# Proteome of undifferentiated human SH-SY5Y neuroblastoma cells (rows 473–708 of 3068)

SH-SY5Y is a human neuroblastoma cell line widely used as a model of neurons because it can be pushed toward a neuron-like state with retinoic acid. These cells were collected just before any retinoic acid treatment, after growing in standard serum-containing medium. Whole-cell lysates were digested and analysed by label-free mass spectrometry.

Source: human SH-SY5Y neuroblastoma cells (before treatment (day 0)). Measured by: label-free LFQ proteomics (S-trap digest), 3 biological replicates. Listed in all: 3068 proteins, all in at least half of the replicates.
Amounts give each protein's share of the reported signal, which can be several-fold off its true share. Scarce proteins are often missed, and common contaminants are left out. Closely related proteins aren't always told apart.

rank,symbol,name,abundance (%),seen_in
473,TCERG1,Transcription elongation regulator 1,0.035,3/3
474,MRTO4,mRNA turnover protein 4 homolog,0.035,3/3
475,PFKM,"ATP-dependent 6-phosphofructokinase, muscle type",0.035,3/3
476,FH,"Fumarate hydratase, mitochondrial",0.035,3/3
477,SCRN1,Secernin-1,0.035,3/3
478,PAFAH1B3,Platelet-activating factor acetylhydrolase IB subunit alpha1,0.035,3/3
479,IDH1,Isocitrate dehydrogenase [NADP] cytoplasmic,0.035,3/3
480,GTF3C3,General transcription factor 3C polypeptide 3,0.035,3/3
481,MAT2A/MAT1A,S-adenosylmethionine synthase isoform type-2,0.035,3/3
482,PSMA6,Proteasome subunit alpha type-6,0.034,3/3
483,PSMB1,Proteasome subunit beta type-1,0.034,3/3
484,CAPZA1,F-actin-capping protein subunit alpha-1,0.034,3/3
485,SNRPN/SNRPB,Small nuclear ribonucleoprotein-associated protein N,0.034,3/3
486,STRAP,Serine-threonine kinase receptor-associated protein,0.034,3/3
487,UBAP2L,Ubiquitin-associated protein 2-like,0.034,3/3
488,SPTAN1,"Spectrin alpha chain, non-erythrocytic 1",0.034,3/3
489,ANXA6,Annexin A6,0.034,3/3
490,RPA3,Replication protein A 14 kDa subunit,0.034,3/3
491,PDIA4,Protein disulfide-isomerase A4,0.034,3/3
492,FKBP3,Peptidyl-prolyl cis-trans isomerase FKBP3,0.034,3/3
493,RTCB,RNA-splicing ligase RtcB homolog,0.033,3/3
494,KARS1,Lysine--tRNA ligase,0.033,3/3
495,MTHFD1,"C-1-tetrahydrofolate synthase, cytoplasmic",0.033,3/3
496,RPN2,Dolichyl-diphosphooligosaccharide--protein glycosyltransferase subunit 2,0.033,3/3
497,ERH,Enhancer of rudimentary homolog,0.033,3/3
498,DNAJA2,DnaJ homolog subfamily A member 2,0.033,3/3
499,PRKDC,DNA-dependent protein kinase catalytic subunit,0.033,3/3
500,DCLK1,Serine/threonine-protein kinase DCLK1,0.033,3/3
501,EIF2S1,Eukaryotic translation initiation factor 2 subunit 1,0.033,3/3
502,ARL8A,ADP-ribosylation factor-like protein 8A,0.033,3/3
503,SF3A1,Splicing factor 3A subunit 1,0.033,3/3
504,NOLC1,Nucleolar and coiled-body phosphoprotein 1,0.033,3/3
505,APRT,Adenine phosphoribosyltransferase,0.033,3/3
506,SERPINH1,Serpin H1,0.033,3/3
507,AHSA1,Activator of 90 kDa heat shock protein ATPase homolog 1,0.033,3/3
508,PRPF8,Pre-mRNA-processing-splicing factor 8,0.032,3/3
509,EIF6,Eukaryotic translation initiation factor 6,0.032,3/3
510,PSMB4,Proteasome subunit beta type-4,0.032,3/3
511,U2AF2,Splicing factor U2AF 65 kDa subunit,0.032,3/3
512,PSMA2,Proteasome subunit alpha type-2,0.032,3/3
513,CDC42BPB/DMPK/CDC42BPG,Serine/threonine-protein kinase MRCK beta,0.032,3/3
514,CLIC1,Chloride intracellular channel protein 1,0.032,3/3
515,GLO1,Lactoylglutathione lyase,0.032,3/3
516,BUB3,Mitotic checkpoint protein BUB3,0.032,3/3
517,ACTR1A,Alpha-centractin,0.032,3/3
518,ELAVL1,ELAV-like protein 1,0.032,3/3
519,EPRS1,Bifunctional glutamate/proline--tRNA ligase,0.032,3/3
520,EIF4B,Eukaryotic translation initiation factor 4B,0.031,3/3
521,NOP58,Nucleolar protein 58,0.031,3/3
522,KPNA2,Importin subunit alpha-1,0.031,3/3
523,INTS7,Integrator complex subunit 7,0.031,3/3
524,SUMO1/SUMO1P1,Small ubiquitin-related modifier 1,0.031,3/3
525,GART,Trifunctional purine biosynthetic protein adenosine-3,0.031,3/3
526,EIF2S3/EIF2S3B,Eukaryotic translation initiation factor 2 subunit 3,0.031,3/3
527,PSMC5,26S proteasome regulatory subunit 8,0.031,3/3
528,DLD,"Dihydrolipoyl dehydrogenase, mitochondrial",0.031,3/3
529,EIF3I,Eukaryotic translation initiation factor 3 subunit I,0.031,3/3
530,PRPS1,Ribose-phosphate pyrophosphokinase 1,0.031,3/3
531,SLC25A1,"Tricarboxylate transport protein, mitochondrial",0.031,3/3
532,CRYZ,Quinone oxidoreductase,0.031,3/3
533,EFTUD2,116 kDa U5 small nuclear ribonucleoprotein component,0.031,3/3
534,SPTBN1,"Spectrin beta chain, non-erythrocytic 1",0.031,3/3
535,OTUB1,Ubiquitin thioesterase OTUB1,0.031,3/3
536,DPYSL4,Dihydropyrimidinase-related protein 4,0.031,3/3
537,NARS1,"Asparagine--tRNA ligase, cytoplasmic",0.03,3/3
538,PSMD4/PIPSL,26S proteasome non-ATPase regulatory subunit 4,0.03,3/3
539,ADD2,Beta-adducin,0.03,3/3
540,DDT,D-dopachrome decarboxylase,0.03,3/3
541,PABPN1/PABPN1L,Polyadenylate-binding protein 2,0.03,3/3
542,TALDO1,Transaldolase,0.03,3/3
543,HADHA,"Trifunctional enzyme subunit alpha, mitochondrial",0.03,3/3
544,PFKP,"ATP-dependent 6-phosphofructokinase, platelet type",0.03,3/3
545,DLST,"Dihydrolipoyllysine-residue succinyltransferase component of 2-oxoglutarate dehydrogenase complex, mitochondrial",0.03,3/3
546,SUCLG1,"Succinate--CoA ligase [ADP/GDP-forming] subunit alpha, mitochondrial",0.03,3/3
547,WRN,Bifunctional 3'-5' exonuclease/ATP-dependent helicase WRN,0.03,2/3
548,AK2,"Adenylate kinase 2, mitochondrial",0.03,3/3
549,BLVRA,Biliverdin reductase A,0.03,3/3
550,TUBB2A,Tubulin beta-2A chain,0.03,3/3
551,IMMT,MICOS complex subunit MIC60,0.03,3/3
552,ARCN1,Coatomer subunit delta,0.03,3/3
553,PSMD7,26S proteasome non-ATPase regulatory subunit 7,0.03,3/3
554,PHPT1,14 kDa phosphohistidine phosphatase,0.03,3/3
555,ACTL6A,Actin-like protein 6A,0.03,3/3
556,SLIRP,"SRA stem-loop-interacting RNA-binding protein, mitochondrial",0.03,3/3
557,MT-CO2,Cytochrome c oxidase subunit 2,0.03,3/3
558,EIF3G,Eukaryotic translation initiation factor 3 subunit G,0.03,3/3
559,NEDD8,Ubiquitin-like protein NEDD8,0.03,3/3
560,TXNL1,Thioredoxin-like protein 1,0.029,3/3
561,PFAS,Phosphoribosylformylglycinamidine synthase,0.029,3/3
562,HSPA4,Heat shock 70 kDa protein 4,0.029,3/3
563,NRCAM,Neuronal cell adhesion molecule,0.029,3/3
564,BCLAF1,Bcl-2-associated transcription factor 1,0.029,3/3
565,WDR1,WD repeat-containing protein 1,0.029,3/3
566,DDB1,DNA damage-binding protein 1,0.029,3/3
567,ACTR2,Actin-related protein 2,0.029,3/3
568,PSMD11,26S proteasome non-ATPase regulatory subunit 11,0.029,3/3
569,SRRT,Serrate RNA effector molecule homolog,0.029,3/3
570,COPB1,Coatomer subunit beta,0.029,3/3
571,RPN1,Dolichyl-diphosphooligosaccharide--protein glycosyltransferase subunit 1,0.029,3/3
572,PSMA3,Proteasome subunit alpha type-3,0.029,3/3
573,EPB41,Protein 4.1,0.029,3/3
574,MYO1B,Unconventional myosin-Ib,0.029,3/3
575,USP14,Ubiquitin carboxyl-terminal hydrolase 14,0.028,3/3
576,UBE2M,NEDD8-conjugating enzyme Ubc12,0.028,3/3
577,PDAP1,28 kDa heat- and acid-stable phosphoprotein,0.028,3/3
578,IPO5,Importin-5,0.028,3/3
579,ATP1A3/ATP1A2/ATP12A,Sodium/potassium-transporting ATPase subunit alpha-3,0.028,3/3
580,GNB2,Guanine nucleotide-binding protein G(I)/G(S)/G(T) subunit beta-2,0.028,3/3
581,BCAP31,B-cell receptor-associated protein 31,0.028,3/3
582,RAB14,Ras-related protein Rab-14,0.028,3/3
583,GSPT1,Eukaryotic peptide chain release factor GTP-binding subunit ERF3A,0.028,3/3
584,DYNLL1,"Dynein light chain 1, cytoplasmic",0.028,3/3
585,PPP1R9A,Neurabin-1,0.028,3/3
586,DEK,Protein DEK,0.028,3/3
587,EIF1AX/EIF1AY,"Eukaryotic translation initiation factor 1A, X-chromosomal",0.028,3/3
588,DBH,Dopamine beta-hydroxylase,0.027,3/3
589,ELMOD2,ELMO domain-containing protein 2,0.027,3/3
590,ACAT2,"Acetyl-CoA acetyltransferase, cytosolic",0.027,3/3
591,ACTR3/ACTR3C,Actin-related protein 3,0.027,3/3
592,ATP5F1C,"ATP synthase F(1) complex subunit gamma, mitochondrial",0.027,3/3
593,FLNA,Filamin-A,0.027,3/3
594,MYL12A/MYL12B/MYL9,Myosin regulatory light chain 12A,0.027,3/3
595,HMGB3,High mobility group protein B3,0.027,3/3
596,RPA1,Replication protein A 70 kDa DNA-binding subunit,0.027,3/3
597,HNRNPH2,Heterogeneous nuclear ribonucleoprotein H2,0.027,3/3
598,PRPF6,Pre-mRNA-processing factor 6,0.027,3/3
599,BANF1,Barrier-to-autointegration factor,0.027,3/3
600,AASDHPPT,L-aminoadipate-semialdehyde dehydrogenase-phosphopantetheinyl transferase,0.027,3/3
601,ATIC,Bifunctional purine biosynthesis protein ATIC,0.027,3/3
602,CSTB,Cystatin-B,0.027,3/3
603,PPID,Peptidyl-prolyl cis-trans isomerase D,0.027,3/3
604,ECH1,"Delta(3,5)-Delta(2,4)-dienoyl-CoA isomerase, mitochondrial",0.027,3/3
605,PSMD6,26S proteasome non-ATPase regulatory subunit 6,0.027,3/3
606,SAR1A,Small COPII coat GTPase SAR1A,0.027,3/3
607,UBL5,Ubiquitin-like protein 5,0.026,3/3
608,XPO1,Exportin-1,0.026,3/3
609,HNRNPUL2,Heterogeneous nuclear ribonucleoprotein U-like protein 2,0.026,3/3
610,TAF15,TATA-binding protein-associated factor 2N,0.026,3/3
611,ARPC5,Actin-related protein 2/3 complex subunit 5,0.026,3/3
612,KIF5B,Kinesin-1 heavy chain,0.026,3/3
613,DDX17,Probable ATP-dependent RNA helicase DDX17,0.026,3/3
614,RAB5C,Ras-related protein Rab-5C,0.026,3/3
615,DNAJC2,DnaJ homolog subfamily C member 2,0.026,3/3
616,TMED10,Transmembrane emp24 domain-containing protein 10,0.026,3/3
617,SORD,Sorbitol dehydrogenase,0.026,3/3
618,KIF21A/KIF7,Kinesin-like protein KIF21A,0.026,3/3
619,CBX1,Chromobox protein homolog 1,0.026,3/3
620,ACAT1,"Acetyl-CoA acetyltransferase, mitochondrial",0.026,3/3
621,DAZAP1,DAZ-associated protein 1,0.026,3/3
622,GARS1,Glycine--tRNA ligase,0.026,3/3
623,USP5,Ubiquitin carboxyl-terminal hydrolase 5,0.026,3/3
624,EIF3K,Eukaryotic translation initiation factor 3 subunit K,0.026,3/3
625,SMARCA5,SWI/SNF-related matrix-associated actin-dependent regulator of chromatin subfamily A member 5,0.026,3/3
626,ARPC2,Actin-related protein 2/3 complex subunit 2,0.026,3/3
627,BYSL,Bystin,0.025,3/3
628,NOP56,Nucleolar protein 56,0.025,3/3
629,VARS1,Valine--tRNA ligase,0.025,3/3
630,CSNK2A1,Casein kinase II subunit alpha,0.025,3/3
631,CORO1C/CORO6,Coronin-1C,0.025,3/3
632,DDX6,Probable ATP-dependent RNA helicase DDX6,0.025,3/3
633,CIRBP,Cold-inducible RNA-binding protein,0.025,3/3
634,ECPAS,Proteasome adapter and scaffold protein ECM29,0.025,3/3
635,ADRM1,Proteasomal ubiquitin receptor ADRM1,0.025,3/3
636,ACTN1,Alpha-actinin-1,0.025,3/3
637,ERP29,Endoplasmic reticulum resident protein 29,0.025,3/3
638,ARPC4,Actin-related protein 2/3 complex subunit 4,0.025,3/3
639,MACROH2A2,Core histone macro-H2A.2,0.025,3/3
640,WDR5,WD repeat-containing protein 5,0.025,3/3
641,DSTN,Destrin,0.025,3/3
642,CLTA,Clathrin light chain A,0.025,3/3
643,TXNRD1,"Thioredoxin reductase 1, cytoplasmic",0.025,3/3
644,PGM1,Phosphoglucomutase-1,0.025,3/3
645,NDUFA5,NADH dehydrogenase [ubiquinone] 1 alpha subcomplex subunit 5,0.025,3/3
646,SMARCC2,SWI/SNF complex subunit SMARCC2,0.025,3/3
647,PSMD1,26S proteasome non-ATPase regulatory subunit 1,0.025,3/3
648,IRGQ,Immunity-related GTPase family Q protein,0.025,3/3
649,NEFM,Neurofilament medium polypeptide,0.025,3/3
650,CRABP1,Cellular retinoic acid-binding protein 1,0.025,3/3
651,RAB39A,Ras-related protein Rab-39A,0.025,3/3
652,SNRPG/SNRPGP15,Small nuclear ribonucleoprotein G,0.025,3/3
653,SRSF5,Serine/arginine-rich splicing factor 5,0.024,3/3
654,PAK2,Serine/threonine-protein kinase PAK 2,0.024,3/3
655,RFC1,Replication factor C subunit 1,0.024,3/3
656,DNAJC8,DnaJ homolog subfamily C member 8,0.024,3/3
657,APMAP,Adipocyte plasma membrane-associated protein,0.024,3/3
658,PCNP,PEST proteolytic signal-containing nuclear protein,0.024,3/3
659,VAT1,Synaptic vesicle membrane protein VAT-1 homolog,0.024,3/3
660,YLPM1,YLP motif-containing protein 1,0.024,3/3
661,EML4,Echinoderm microtubule-associated protein-like 4,0.024,3/3
662,USP15,Ubiquitin carboxyl-terminal hydrolase 15,0.024,3/3
663,ROCK2,Rho-associated protein kinase 2,0.024,3/3
664,SLC25A11,Mitochondrial 2-oxoglutarate/malate carrier protein,0.024,3/3
665,SAFB,Scaffold attachment factor B1,0.024,3/3
666,CAND1/CAND2,Cullin-associated NEDD8-dissociated protein 1,0.024,3/3
667,SF3B1,Splicing factor 3B subunit 1,0.024,3/3
668,NOMO3/NOMO1/NOMO2,BOS complex subunit NOMO3,0.024,3/3
669,SNRPE,Small nuclear ribonucleoprotein E,0.024,3/3
670,ATP2A2/ATP2A1/ATP2A3,Sarcoplasmic/endoplasmic reticulum calcium ATPase 2,0.024,3/3
671,CUL1,Cullin-1,0.024,3/3
672,GCN1,Stalled ribosome sensor GCN1,0.024,3/3
673,CNTFR,Ciliary neurotrophic factor receptor subunit alpha,0.024,3/3
674,VIM/DES,Vimentin,0.023,3/3
675,NXF1,Nuclear RNA export factor 1,0.023,3/3
676,NUBP2,Cytosolic Fe-S cluster assembly factor NUBP2,0.023,3/3
677,PPP1CB,Serine/threonine-protein phosphatase PP1-beta catalytic subunit,0.023,3/3
678,CKMT1A/CKMT2,"Creatine kinase U-type, mitochondrial",0.023,3/3
679,CTSB,Cathepsin B,0.023,3/3
680,SNRNP40,U5 small nuclear ribonucleoprotein 40 kDa protein,0.023,3/3
681,SF3B3,Splicing factor 3B subunit 3,0.023,3/3
682,UBR4,E3 ubiquitin-protein ligase UBR4,0.023,3/3
683,PGAM5,"Serine/threonine-protein phosphatase PGAM5, mitochondrial",0.023,3/3
684,ARL3,ADP-ribosylation factor-like protein 3,0.023,3/3
685,SLC25A13,"Electrogenic aspartate/glutamate antiporter SLC25A13, mitochondrial",0.023,3/3
686,OAT,"Ornithine aminotransferase, mitochondrial",0.023,3/3
687,VAPA,Vesicle-associated membrane protein-associated protein A,0.023,3/3
688,TOMM70,Mitochondrial import receptor subunit TOM70,0.023,3/3
689,ACAA2,"3-ketoacyl-CoA thiolase, mitochondrial",0.023,3/3
690,MYH9/ACIN1/MYH3/…,Myosin-9,0.023,3/3
691,PSMB3,Proteasome subunit beta type-3,0.023,3/3
692,MSH6,DNA mismatch repair protein Msh6,0.023,3/3
693,CAPRIN1,Caprin-1,0.023,3/3
694,OLA1,Obg-like ATPase 1,0.023,3/3
695,PSMC4,26S proteasome regulatory subunit 6B,0.023,3/3
696,UBQLN1,Ubiquilin-1,0.023,3/3
697,GNAS,Guanine nucleotide-binding protein G(s) subunit alpha isoforms short,0.023,3/3
698,PCMT1,Protein-L-isoaspartate(D-aspartate) O-methyltransferase,0.023,3/3
699,LARS1,"Leucine--tRNA ligase, cytoplasmic",0.023,3/3
700,EDF1,Endothelial differentiation-related factor 1,0.023,3/3
701,ATP5PO,"ATP synthase peripheral stalk subunit OSCP, mitochondrial",0.023,3/3
702,PITPNB,Phosphatidylinositol transfer protein beta isoform,0.023,3/3
703,TBCA,Tubulin-specific chaperone A,0.022,3/3
704,ELOB,Elongin-B,0.022,3/3
705,CAPZB,F-actin-capping protein subunit beta,0.022,3/3
706,CCAR2,Cell cycle and apoptosis regulator protein 2,0.022,3/3
707,PAFAH1B1,Platelet-activating factor acetylhydrolase IB subunit beta,0.022,3/3
708,TOP1/TOP1MT,DNA topoisomerase 1,0.022,3/3